Title: Fecal metabolites of germ-free Swiss Webster mice mono-colonized with wild-type Clostridium sporogenes

Feces were collected from germ-free Swiss Webster mice four weeks after colonization with the amino acid-fermenting anaerobe Clostridium sporogenes as the only gut microbe. They were analysed by untargeted GC-TOF metabolomics. This bacterium reduces aromatic amino acids to arylpropionic acids and ferments other amino acids through Stickland reactions.

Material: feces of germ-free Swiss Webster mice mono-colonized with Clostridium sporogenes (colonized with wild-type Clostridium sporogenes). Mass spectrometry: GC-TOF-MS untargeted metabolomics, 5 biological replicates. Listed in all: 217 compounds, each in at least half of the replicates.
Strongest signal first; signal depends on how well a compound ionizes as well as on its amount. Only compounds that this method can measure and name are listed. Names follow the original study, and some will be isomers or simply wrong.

• 5-Aminovaleric acid
• Galactinol
• Raffinose
• Pinitol
• Urea
• 1-Kestose
• Glycerol 3-galactoside
• Glycerol
• Lyxitol
• Glutamic acid
• Stearic acid
• Pyroglutamic acid
• Alanine
• Hexuronic acid
• 3-(4-Hydroxyphenyl)propionic acid
• beta-Sitosterol
• Cholesterol
• myo-Inositol
• Ethanolamine
• Dehydroabietic acid
• Isoleucine
• Valine
• Lysine
• Aspartic acid
• Serine
• Leucine
• Palmitic acid
• Glucose
• Glycine
• Linoleic acid
• Pyrophosphate
• Hydrocinnamic acid
• Abietic acid
• Proline
• Xylitol
• 4-Hydroxybutyric acid
• Phenylalanine
• Shikimic acid
• Sorbitol
• Tyrosine
• Lauric acid
• Oleic acid
• Histidine
• Allantoic acid
• Tryptophan
• MG 18:1
• Hydroxycarbamic acid
• Asparagine
• Uridine
• Pelargonic acid
• Gluconic acid
• Indole-3-propionic acid
• Linolenic acid
• Arachidonic acid
• Glutamine
• Ribonic acid
• Xylose
• Cellobiose
• MG 16:0
• Ribose
• Behenic acid
• UDP-glucuronic acid
• Methionine sulfoxide
• Fucose
• 3-Hydroxypropionic acid
• Glyceric acid
• Maltitol
• Galactonic acid
• Arachidic acid
• trans-4-Hydroxyproline
• Parabanic acid
• Hypoxanthine
• N-Acetylaspartic acid
• Nicotinic acid
• Hexadecane
• Threonine
• Erythritol
• Succinic acid
• Creatinine
• Ribitol
• Quinic acid
• Xanthine
• 3,6-Anhydrogalactose
• Ornithine
• Methionine
• Lactic acid
• 2-Ketoisocaproic acid
• Mannose
• Galactitol
• Heptadecanoic acid
• Putrescine
• 1,2-Cyclohexanedione
• 3-Hydroxybutyric acid
• Pseudouridine
• Maltose
• 1,3-Propanediol
• Glycerol 3-phosphate
• 2-Pyrrolidinone
• 4-Hydroxybenzoic acid
• Gamma-tocopherol
• 4-Aminobutyric acid
• Melezitose
• Fumaric acid
• 2-Hydroxyhexanoic acid
• Glycolic acid
• Deoxypentitol
• Piperidone
• Oleamide
• Docosahexaenoic acid
• Dehydroascorbic acid
• N-Acetylglutamic acid
• alpha-Tocopherol
• 2-Oxoglutaric acid
• 3-Phenyllactic acid
• Phenylpyruvic acid
• Zymosterol
• Daidzein
• Sucrose
• Xylulose
• p-Coumaric acid
• Inosine
• Glucaric acid
• Pentitol
• N-Methylalanine
• Hexitol
• Threitol
• Myristic acid
• 2-Aminoadipic acid
• Glycylproline
• Pyruvic acid
• delta-Tocopherol
• Threonic acid
• 5-Methoxytryptamine
• Pantothenic acid
• Succinic semialdehyde
• Thymine
• Pipecolic acid
• Levoglucosan
• Hippuric acid
• N-Acetylmannosamine
• Gluconic acid lactone
• Indole-3-lactic acid
• Ferulic acid
• Tocopherol acetate
• Xylonic acid
• 2-Hydroxybutyric acid
• Guanine
• Aminomalonic acid
• Taurine
• Citric acid
• Cysteine
• 2-Hydroxyvaleric acid
• Phenaceturic acid
• Dihydrocholesterol
• Caffeic acid
• Maltotriose
• Indole-3-acetic acid
• Stigmasterol
• 3,4-Dihydroxyhydrocinnamic acid
• Uracil
• Picolinic acid
• 5-Methyluridine
• Palmitoleic acid
• Cystine
• 2-Deoxytetronic acid
• Ascorbic acid
• 1-Methyladenosine
• Capric acid
• MG 18:0
• Adipic acid
• Uric acid
• 4-Hydroxyphenyllactic acid
• 4-Hydroxyphenylacetic acid
• 2,5-Dihydroxypyrazine
• Gentiobiose
• Sinapic acid
• Octadecanol
• Oxalic acid
• Orotic acid
• Urocanic acid
• beta-Alanine
• Sulfuric acid
• beta-Tocopherol
• 4-Hydroxymandelic acid
• Keto-hexonic acid
• Nicotinamide
• 7-Methylguanine
• Cytosine
• Isoribose
• 3-Hydroxyphenylacetic acid
• Adenosine
• 5-Hydroxyindoleacetic acid
• Gondoic acid
• Ketohexose
• Mucic acid
• Salicylaldehyde
• Isothreonic acid
• Phenylacetic acid
• N-Acetylhexosamine
• Salicylic acid
• Malonic acid
• Malic acid
• Guanidoacetic acid
• Xanthurenic acid
• Aconitic acid
• 2-Hydroxyglutaric acid
• Glucose 6-phosphate
• Phosphoethanolamine
• 4-Hydroxyhippuric acid
• 2,3-Dihydroxybutanoic acid
• Isocitric acid
• Kynurenic acid
• Erythrose
• Lactamide
• Enolpyruvic acid
• Pimelic acid
• 3-Aminoisobutyric acid

5-Aminovaleric acid, a Stickland product of proline, leads the list, followed by chow-derived plant carbohydrates such as galactinol, raffinose and pinitol. 3-(4-Hydroxyphenyl)propionic acid, hydrocinnamic acid and indole-3-propionic acid, the end products of the bacterium's reductive aromatic amino acid pathway, are all present. Resin acids such as abietic and dehydroabietic acid probably come from diet or bedding.